# NAD-dependent epimerase/dehydratase domain-containing protein (VIT_07s0005g04440) in Vitis vinifera

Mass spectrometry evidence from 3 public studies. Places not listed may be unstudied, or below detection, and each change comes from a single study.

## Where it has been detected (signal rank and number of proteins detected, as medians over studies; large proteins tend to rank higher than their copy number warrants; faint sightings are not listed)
• leaf petiole — #340 of 3900 (1 study)
• leaf petiole (Vitis vinifera with Grapevine red blotch virus) — #380 of 4000 (1 study)
• young leaf — #760 of 2400 (1 study)
• berry skin (Vitis vinifera with Vitis labrusca) — #450 of 820 (1 study)
• leaf — #900 of 2900 (1 study)
• young leaf (Vitis vinifera with Grapevine red blotch virus) — #840 of 2400 (1 study)
• berry skin (Vitis vinifera with Vitis berlandieri with Vitis riparia) — #540 of 1000 (1 study)
• leaf (Vitis vinifera with Grapevine red blotch virus) — #980 of 3000 (1 study)
• berry skin — #600 of 1000 (1 study)
• berry mesocarp — #760 of 1400 (1 study)

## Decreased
• berry mesocarp of Niagara Rosada grapevine; post-veraison vs pre-veraison: 2.6x (n=3)
• berry mesocarp of Niagara Rosada grapevine; post-veraison vs veraison: 2x (n=3)